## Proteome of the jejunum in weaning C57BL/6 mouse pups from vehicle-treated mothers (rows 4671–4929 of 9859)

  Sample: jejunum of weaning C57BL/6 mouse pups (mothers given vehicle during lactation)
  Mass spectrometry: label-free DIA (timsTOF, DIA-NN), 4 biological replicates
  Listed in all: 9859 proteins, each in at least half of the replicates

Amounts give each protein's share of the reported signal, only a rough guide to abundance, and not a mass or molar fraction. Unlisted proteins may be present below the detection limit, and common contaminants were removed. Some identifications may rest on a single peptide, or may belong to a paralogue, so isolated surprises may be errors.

Erg28 (Ergosterol biosynthetic protein 28 homolog): 23 ppm; Znf593 (Zinc finger protein 593): 23 ppm; Fhl3 (Four and a half LIM domains protein 3): 23 ppm; Bag5 (BAG family molecular chaperone regulator 5): 23 ppm; Spc25 (Kinetochore protein Spc25): 23 ppm; Nanp (N-acylneuraminate-9-phosphatase): 23 ppm; Cetn2 (Centrin-2): 23 ppm; Sppl2a (Signal peptide peptidase-like 2A): 23 ppm; Rfc1 (Replication factor C subunit 1): 23 ppm; Wdr33 (pre-mRNA 3' end processing protein WDR33): 23 ppm; Cbl (E3 ubiquitin-protein ligase CBL): 23 ppm; Snx24 (Sorting nexin-24): 23 ppm; Cadm1 (Cell adhesion molecule 1): 22 ppm; Arhgef12 (Rho guanine nucleotide exchange factor 12): 22 ppm; Ndel1 (Nuclear distribution protein nudE-like 1): 22 ppm; Dicer1 (Endoribonuclease Dicer): 22 ppm; Crtap (Cartilage-associated protein): 22 ppm; Ccnt1 (Cyclin-T1): 22 ppm; Pdpr (Pyruvate dehydrogenase phosphatase regulatory subunit, mitochondrial): 22 ppm; Nr2c2ap (Nuclear receptor 2C2-associated protein): 22 ppm; Rps6kb2 (Ribosomal protein S6 kinase beta-2): 22 ppm; Anapc7 (Anaphase-promoting complex subunit 7): 22 ppm; Map2k6 (Dual specificity mitogen-activated protein kinase kinase 6): 22 ppm; Sgcb (Beta-sarcoglycan): 22 ppm; Nme3 (Nucleoside diphosphate kinase 3): 22 ppm; Stx17 (Syntaxin-17): 22 ppm; Fcf1 (rRNA-processing protein FCF1 homolog): 22 ppm.
P4ha2 (Prolyl 4-hydroxylase subunit alpha-2): 22 ppm; Nherf4 (Na(+)/H(+) exchange regulatory cofactor NHE-RF4): 22 ppm; Pik3r1 (Phosphatidylinositol 3-kinase regulatory subunit alpha): 22 ppm; Suds3 (Sin3 histone deacetylase corepressor complex component SDS3): 22 ppm; H2-Q4 (Histocompatibility 2, Q region locus 4): 22 ppm; Uros (Uroporphyrinogen-III synthase): 22 ppm; Plekha5 (Pleckstrin homology domain containing, family A member 5): 22 ppm; C4b (Complement C4-B): 22 ppm; Tia1 (Cytotoxic granule associated RNA binding protein TIA1): 22 ppm; Uqcc3 (Ubiquinol-cytochrome-c reductase complex assembly factor 3): 22 ppm; Txlng (Gamma-taxilin): 22 ppm; Ano1 (Anoctamin-1): 22 ppm; Hnf1a (Hepatocyte nuclear factor 1-alpha): 22 ppm; Dnmt3a (DNA (cytosine-5)-methyltransferase 3A): 22 ppm; Agpat4 (1-acyl-sn-glycerol-3-phosphate acyltransferase delta): 22 ppm; Ppp1r2 (Protein phosphatase inhibitor 2): 22 ppm; Sdc4 (Syndecan-4): 22 ppm; Sh3glb2 (Endophilin-B2): 22 ppm; Clu (Clusterin): 22 ppm; Ythdf2 (YTH domain-containing family protein 2): 22 ppm; Romo1 (Reactive oxygen species modulator 1): 22 ppm; Fcgr2 (Low affinity immunoglobulin gamma Fc region receptor II): 22 ppm; Kif11 (Kinesin-like protein KIF11): 22 ppm; P2rx1 (P2X purinoceptor 1): 22 ppm; Kif2c (Kinesin-like protein KIF2C): 22 ppm; Ly6c1 (Lymphocyte antigen 6C1): 22 ppm; Nr2f6 (Nuclear receptor subfamily 2 group F member 6): 22 ppm.
H2bc26/H2bu2 (Histone H2B type 3-B): 22 ppm; Cbfb (Core-binding factor subunit beta): 22 ppm; Las1l (Ribosomal biogenesis protein LAS1L): 22 ppm; Mrm3 (rRNA methyltransferase 3, mitochondrial): 22 ppm; Vcam1 (Vascular cell adhesion protein 1): 22 ppm; Aifm2 (Ferroptosis suppressor protein 1): 22 ppm; Hikeshi (Protein Hikeshi): 22 ppm; Iyd (Iodotyrosine deiodinase 1): 22 ppm; Dnaaf10 (Dynein axonemal assembly factor 10): 22 ppm; Itga8 (Integrin alpha-8): 22 ppm; Deptor (DEP domain-containing mTOR-interacting protein): 22 ppm; Gskip (GSK3B-interacting protein): 22 ppm; Flrt3 (Leucine-rich repeat transmembrane protein FLRT3): 22 ppm; Cers4 (Ceramide synthase 4): 22 ppm; Trim65 (E3 ubiquitin-protein ligase TRIM65): 22 ppm; Gpx7 (Glutathione peroxidase 7): 22 ppm; Morc3 (MORC family CW-type zinc finger protein 3): 22 ppm; Ranbp10 (Ran-binding protein 10): 22 ppm; Nol9 (Polynucleotide 5'-hydroxyl-kinase NOL9): 22 ppm; Commd10 (COMM domain-containing protein 10): 22 ppm; Get4 (Golgi to ER traffic protein 4 homolog): 22 ppm; Eif4g3 (Eukaryotic translation initiation factor 4 gamma 3): 22 ppm; Rgs10 (Regulator of G-protein signaling 10): 22 ppm; Tmem126b (Complex I assembly factor TMEM126B, mitochondrial): 22 ppm; Lnpk (Endoplasmic reticulum junction formation protein lunapark): 22 ppm; Nvl (Nuclear valosin-containing protein-like): 22 ppm; Rrp1 (Ribosomal RNA processing protein 1 homolog A): 22 ppm.
Psme3ip1 (PSME3-interacting protein): 22 ppm; Polr1b (DNA-directed RNA polymerase I subunit RPA2): 22 ppm; Ddx31 (ATP-dependent DNA helicase DDX31): 22 ppm; Inpp5d (Phosphatidylinositol 3,4,5-trisphosphate 5-phosphatase 1): 22 ppm; Mms19 (MMS19 nucleotide excision repair protein homolog): 22 ppm; Timm21 (Mitochondrial import inner membrane translocase subunit Tim21): 22 ppm; Cdc34 (Ubiquitin-conjugating enzyme E2 R1): 22 ppm; Ocm (Oncomodulin): 22 ppm; Zfyve21 (Zinc finger FYVE domain-containing protein 21): 22 ppm; Znf462 (Zinc finger protein 462): 22 ppm, detected in 3 of 4; Rangrf (Ran guanine nucleotide release factor): 22 ppm; Adissp (Adipose-secreted signaling protein): 22 ppm; Dmap1 (DNA methyltransferase 1-associated protein 1): 22 ppm; Prkci (Protein kinase C iota type): 22 ppm; Mepce (7SK snRNA methylphosphate capping enzyme): 22 ppm; Yipf3 (Protein YIPF3): 22 ppm; Acvr1 (Activin receptor type-1): 22 ppm; Jph2 (Junctophilin-2): 22 ppm; Fn3krp (Ketosamine-3-kinase): 22 ppm; H2-Aa (H-2 class II histocompatibility antigen, A-K alpha chain): 22 ppm; Mtmr7 (Phosphatidylinositol-3-phosphate phosphatase MTMR7): 22 ppm; Mak16 (Protein MAK16 homolog): 22 ppm; Map3k2 (Mitogen-activated protein kinase kinase kinase 2): 22 ppm; Slx9 (Ribosome biogenesis protein SLX9 homolog): 22 ppm; Dusp23 (Dual specificity protein phosphatase 23): 22 ppm; Wdhd1 (WD repeat and HMG-box DNA-binding protein 1): 22 ppm; Fars2 (Phenylalanine--tRNA ligase, mitochondrial): 22 ppm.
Dym (Dymeclin): 22 ppm; Cbr3 (Carbonyl reductase [NADPH] 3): 22 ppm; Tspan31 (Tetraspanin-31): 22 ppm; Vti1a (Vesicle transport through interaction with t-SNAREs homolog 1A): 22 ppm; Pigt (GPI-anchor transamidase component PIGT): 22 ppm; Trim26 (Tripartite motif-containing protein 26): 22 ppm; Uhrf2 (E3 ubiquitin-protein ligase UHRF2): 22 ppm; Ints2 (Integrator complex subunit 2): 22 ppm; Fads1 (Acyl-CoA (8-3)-desaturase): 22 ppm; Kdm3b (Lysine-specific demethylase 3B): 22 ppm; Pten (Phosphatidylinositol 3,4,5-trisphosphate 3-phosphatase and dual-specificity protein phosphatase PTEN): 22 ppm; Utp3 (Something about silencing protein 10): 22 ppm; Aaas (Aladin): 22 ppm; Ndufaf5 (Arginine-hydroxylase NDUFAF5, mitochondrial): 22 ppm; Tor3a (Torsin-3A): 22 ppm; Glmp (Glycosylated lysosomal membrane protein): 22 ppm; Cd302 (CD302 antigen): 22 ppm; Inpp4a (Inositol polyphosphate-4-phosphatase type I A): 22 ppm; Cnot6l (CCR4-NOT transcription complex subunit 6-like): 22 ppm; Pon1 (Serum paraoxonase/arylesterase 1): 22 ppm; Armh3 (Armadillo-like helical domain-containing protein 3): 22 ppm; Pdss2 (All trans-polyprenyl-diphosphate synthase PDSS2): 22 ppm; Edc3 (Enhancer of mRNA-decapping protein 3): 22 ppm; Cds2 (Phosphatidate cytidylyltransferase 2): 22 ppm; Fhip2a (FHF complex subunit HOOK interacting protein 2A): 22 ppm; Ntan1 (Protein N-terminal asparagine amidohydrolase): 22 ppm; Cyth4 (Cytohesin-4): 21 ppm.
Fnbp4 (Formin-binding protein 4): 21 ppm; Rif1 (Telomere-associated protein RIF1): 21 ppm; Dhx38 (Pre-mRNA-splicing factor ATP-dependent RNA helicase PRP16): 21 ppm; Sec16b (Protein transport protein Sec16B): 21 ppm; Polr1d (DNA-directed RNA polymerases I and III subunit RPAC2): 21 ppm; Adgrf5 (Adhesion G protein-coupled receptor F5): 21 ppm; Bcs1l (Mitochondrial chaperone BCS1): 21 ppm; Micall2 (MICAL-like protein 2): 21 ppm; Ddx50 (ATP-dependent RNA helicase DDX50): 21 ppm; B3glct (Beta-1,3-glucosyltransferase): 21 ppm; Reps1 (RalBP1-associated Eps domain-containing protein 1): 21 ppm; Prss56 (Serine protease 56): 21 ppm; Cdkal1 (Threonylcarbamoyladenosine tRNA methylthiotransferase): 21 ppm; Ddx56 (Probable ATP-dependent RNA helicase DDX56): 21 ppm; Prkd2 (Serine/threonine-protein kinase D2): 21 ppm; Epn2 (Epsin-2): 21 ppm; Patl1 (Protein PAT1 homolog 1): 21 ppm; Chek2 (Serine/threonine-protein kinase Chk2): 21 ppm; Abcc2 (ATP-binding cassette sub-family C member 2): 21 ppm; Pals1 (Protein PALS1): 21 ppm; Uxt (Protein UXT): 21 ppm; Slc37a4 (Solute carrier family 37 (Glucose-6-phosphate transporter), member 4): 21 ppm; Fam241a (Uncharacterized protein FAM241A): 21 ppm; Rabep2 (Rab GTPase-binding effector protein 2): 21 ppm; Trappc4 (Trafficking protein particle complex subunit 4): 21 ppm; Sugp1 (SURP and G-patch domain-containing protein 1): 21 ppm; Cyp4f3 (Cytochrome P450 4F3): 21 ppm.
Mcrip1 (Mapk-regulated corepressor-interacting protein 1): 21 ppm; Prkacb (cAMP-dependent protein kinase catalytic subunit beta): 21 ppm; Sorbs3 (Vinexin): 21 ppm; Cd163 (Scavenger receptor cysteine-rich type 1 protein M130): 21 ppm; Hsd17b7 (3-keto-steroid reductase/17-beta-hydroxysteroid dehydrogenase 7): 21 ppm; Ube2f (NEDD8-conjugating enzyme UBE2F): 21 ppm; Pola1 (DNA polymerase alpha catalytic subunit): 21 ppm; P3h1 (Prolyl 3-hydroxylase 1): 21 ppm; Myl10 (Myosin regulatory light chain 10): 21 ppm; Ptges (Prostaglandin E synthase): 21 ppm; Slc28a2 (Sodium/nucleoside cotransporter 2): 21 ppm; Med17 (Mediator of RNA polymerase II transcription subunit 17): 21 ppm; Dock6 (Dedicator of cytokinesis protein 6): 21 ppm; Kifc1 (Kinesin-like protein KIFC1): 21 ppm; Gpx8 (Probable glutathione peroxidase 8): 21 ppm; Sh2b1 (SH2B adapter protein 1): 21 ppm; Ptprg (Receptor-type tyrosine-protein phosphatase gamma): 21 ppm; Sap130 (Histone deacetylase complex subunit SAP130): 21 ppm; Sumf2 (Inactive C-alpha-formylglycine-generating enzyme 2): 21 ppm; Plscr1 (Phospholipid scramblase 1): 21 ppm; Ecm1 (Extracellular matrix protein 1): 21 ppm; Mfn2 (Mitofusin-2): 21 ppm; Cdk18 (Cyclin-dependent kinase 18): 21 ppm; Pnpla6 (Patatin-like phospholipase domain-containing protein 6): 21 ppm; Map1lc3b (Microtubule-associated protein 1 light chain 3 beta): 21 ppm; Dpp7 (Dipeptidyl peptidase 2): 21 ppm; Cd200l2 (CD200 molecule like 2): 21 ppm.
Card19 (Caspase recruitment domain-containing protein 19): 21 ppm; Tmem106b (Transmembrane protein 106B): 21 ppm; Specc1 (Cytospin-B): 21 ppm; Ces1e (Carboxylesterase 1E): 21 ppm; Commd7 (COMM domain-containing protein 7): 21 ppm; Itprid2 (Protein ITPRID2): 21 ppm; Sgpp1 (Sphingosine-1-phosphate phosphatase 1): 21 ppm; Agt (Angiotensinogen): 21 ppm; Fbxo30 (F-box only protein 30): 21 ppm; Fcgr4 (Low affinity immunoglobulin gamma Fc region receptor III-A): 21 ppm; Hspb8 (Heat shock protein beta-8): 21 ppm; Fads2 (Acyl-CoA 6-desaturase): 21 ppm; Polr1e (DNA-directed RNA polymerase I subunit RPA49): 21 ppm; Eml1 (Echinoderm microtubule-associated protein-like 1): 21 ppm; Chl1 (Neural cell adhesion molecule L1-like protein): 21 ppm; Cebpz (CCAAT/enhancer-binding protein zeta): 21 ppm; Septin10 (Septin-10): 21 ppm; Wwp2 (NEDD4-like E3 ubiquitin-protein ligase WWP2): 21 ppm; Adnp (Activity-dependent neuroprotector homeobox protein): 21 ppm; Cyp3a44 (Cytochrome P450 3A): 21 ppm; Tbc1d2b (TBC1 domain family member 2B): 21 ppm; Map7d1 (MAP7 domain-containing protein 1): 21 ppm; Rpp40 (Ribonuclease P protein subunit p40): 21 ppm; Mbnl3 (Muscleblind-like protein 3): 21 ppm; Aptx (Aprataxin): 21 ppm; Igf1r (Insulin-like growth factor 1 receptor): 21 ppm; Erbb2 (Receptor tyrosine-protein kinase erbB-2): 21 ppm.
H2-DMb1 (Class II histocompatibility antigen, M beta 1 chain): 21 ppm; Itga7 (Integrin alpha-7): 21 ppm; Scamp1 (Secretory carrier-associated membrane protein 1): 21 ppm; Rasip1 (Ras-interacting protein 1): 21 ppm; Fgl2 (Fibroleukin): 21 ppm; Vtn (Vitronectin): 21 ppm; Mgat1 (Alpha-1,3-mannosyl-glycoprotein 2-beta-N-acetylglucosaminyltransferase): 21 ppm; Acaa1b (3-ketoacyl-CoA thiolase B, peroxisomal): 21 ppm; Zc3h18 (Zinc finger CCCH domain-containing protein 18): 21 ppm; Zc3hc1 (Zinc finger C3HC-type protein 1): 21 ppm; Pdk4 ([Pyruvate dehydrogenase (acetyl-transferring)] kinase isozyme 4, mitochondrial): 21 ppm; Maea (E3 ubiquitin-protein transferase MAEA): 21 ppm; Yap1 (Transcriptional coactivator YAP1): 21 ppm; Dhx32 (Putative pre-mRNA-splicing factor ATP-dependent RNA helicase DHX32): 21 ppm; Ndufaf7 (Protein arginine methyltransferase NDUFAF7, mitochondrial): 21 ppm; Gm5431 (Predicted gene 5431): 21 ppm; Slc38a10 (Solute carrier family 38 member 10): 21 ppm; Itpr2 (Inositol 1,4,5-trisphosphate-gated calcium channel ITPR2): 21 ppm; Podxl (Podocalyxin): 21 ppm; Pdpk1 (3-phosphoinositide-dependent protein kinase 1): 21 ppm; Mcat (Malonyl-CoA-acyl carrier protein transacylase, mitochondrial): 21 ppm; Cdkn1b (Cyclin-dependent kinase inhibitor 1B): 21 ppm; Mpo (Myeloperoxidase): 21 ppm; Eef1a2 (Elongation factor 1-alpha 2): 21 ppm; Usp2 (Ubiquitin carboxyl-terminal hydrolase 2): 21 ppm; Islr (Immunoglobulin superfamily containing leucine-rich repeat protein): 21 ppm; Sec22a (Vesicle-trafficking protein SEC22a): 21 ppm.
Raph1 (Ras association (RalGDS/AF-6) and pleckstrin homology domains 1): 21 ppm; Kdm2a (Lysine-specific demethylase 2A): 21 ppm; Uqcc1 (Ubiquinol-cytochrome c reductase complex assembly factor 1): 21 ppm; Il1rap (Interleukin-1 receptor accessory protein): 21 ppm; Mfap2 (Microfibrillar-associated protein 2): 21 ppm; Zfand1 (AN1-type zinc finger protein 1): 21 ppm; Cdkn2c (Cyclin-dependent kinase 4 inhibitor C): 21 ppm; Kctd10 (BTB/POZ domain-containing adapter for CUL3-mediated RhoA degradation protein 3): 21 ppm; Stat5b (Signal transducer and activator of transcription 5B): 20 ppm; Mettl16 (RNA N(6)-adenosine-methyltransferase METTL16): 20 ppm; Alpl (Alkaline phosphatase, tissue-nonspecific isozyme): 20 ppm; Rbbp5 (Retinoblastoma-binding protein 5): 20 ppm; Slc51b (Organic solute transporter subunit beta): 20 ppm; Spmip11 (Sperm microtubule inner protein 11): 20 ppm; Ncbp3 (Nuclear cap-binding protein subunit 3): 20 ppm; Eno2 (Gamma-enolase): 20 ppm.